**Arabidopsis thaliana PIR Protein PIR [Q5S2C3]**

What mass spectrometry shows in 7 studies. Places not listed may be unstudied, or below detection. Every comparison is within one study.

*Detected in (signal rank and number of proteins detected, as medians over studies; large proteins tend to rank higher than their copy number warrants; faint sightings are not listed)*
  embryo; no. 300 of 1900 (1 study)
  root; no. 3800 of 6200 (2 studies, 3100 to 4600)
  whole plant; no. 7000 of 10000 (1 study)

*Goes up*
  96 h white light vs 0 h (etiolated) — whole seedlings of Arabidopsis thaliana Col-0 grown 3 days in the dark — 57x (n=3)

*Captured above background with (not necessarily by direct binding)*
  TurboID-YFP-LTI6b pull-down vs untagged rhm1-1 background — streptavidin pull-downs from biotin-treated rhm1-1 mutant seedlings expressing TurboID-YFP-LTI6b vs streptavidin pull-downs from biotin-treated rhm1-1 mutant seedlings without TurboID construct — quantified only in LTI6b in rhm1-1 (n=3)

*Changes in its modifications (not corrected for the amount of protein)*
  K276 ubiquitination (K-ε-GG) (Q5S2C3): dexamethasone (10 µM, 6 h, VND7 induction) vs mock, in VND7-VP16-GR line — 10-day-old Arabidopsis thaliana seedlings — quantified only in VND7 DEX (n=4)